Title: Saccharomyces cerevisiae LAG1 – Ceramide synthase LAG1

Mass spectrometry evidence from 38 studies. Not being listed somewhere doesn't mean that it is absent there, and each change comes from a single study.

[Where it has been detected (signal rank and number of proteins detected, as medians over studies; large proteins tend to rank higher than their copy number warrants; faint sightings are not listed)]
cultured cells: rank 1900 of 3800 (28 studies, middle half 1500 to 2200)

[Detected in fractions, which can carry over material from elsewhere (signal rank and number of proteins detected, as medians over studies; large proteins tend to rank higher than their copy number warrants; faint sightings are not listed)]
cultured cells, ER membranes, Elo3 immunoisolation: rank 150 of 2100 (1 study)
cultured cells, ER membranes, Rtn1 immunoisolation: rank 190 of 2300 (1 study)
cultured cells, vacuolar membrane: rank 620 of 2600 (1 study)
cultured cells, 6,000 g pellet: rank 820 of 4000 (1 study)
cultured cells, mitochondria: rank 790 of 2900 (2 studies, 720 to 850)

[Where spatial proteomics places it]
endoplasmic reticulum: yeast cells

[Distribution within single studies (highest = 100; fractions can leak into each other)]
fractions of cultured cells: ER membranes, Rtn1 immunoisolation 100, carbonate-washed membranes 22, crude membranes 10, whole 5
fractions of cultured cells: 6,000 g pellet 100, 3,000 g pellet 64, 1,000 g pellet 53, 12,000 g pellet 38, down to 24,000 g pellet 8

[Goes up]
37 °C for 30 min then recovery at 25 °C vs 25 °C [soluble fraction of Saccharomyces cerevisiae cultures]: 2.1-fold (n=3)
42 °C for 30 min then recovery at 25 °C vs 25 °C [soluble fraction of Saccharomyces cerevisiae cultures]: 3-fold (n=3)

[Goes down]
desiccated and rehydrated soluble fraction vs total lysate [clarified lysate of Saccharomyces cerevisiae BY4742 cells from log-phase culture]: 2.8-fold (n=3)

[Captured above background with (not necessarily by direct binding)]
Mcm4-GFP pull-down vs untagged control, both with MMS [GFP-trap pull-downs from Saccharomyces cerevisiae W303 cells]: quantified only in Mcm4-GFP, MMS (n=3)

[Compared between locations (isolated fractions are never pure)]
Elo3-isolated ER membranes vs whole cell lysate [Saccharomyces cerevisiae cells expressing Elo3 bait grown in SCD complete medium]: 36-fold higher (n=3)
Rtn1-isolated ER membranes vs whole cell lysate [Saccharomyces cerevisiae cells expressing Rtn1 bait grown in SCD complete medium]: 29-fold higher (n=3)

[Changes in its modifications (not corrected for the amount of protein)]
S23 phosphorylation (P38703): starvation vs exponential growth [Saccharomyces cerevisiae BY4741 cells]: 8.6-fold lower (n=2)
S24 phosphorylation (P38703): starvation vs exponential growth [Saccharomyces cerevisiae BY4741 cells]: 1.8-fold lower (n=2)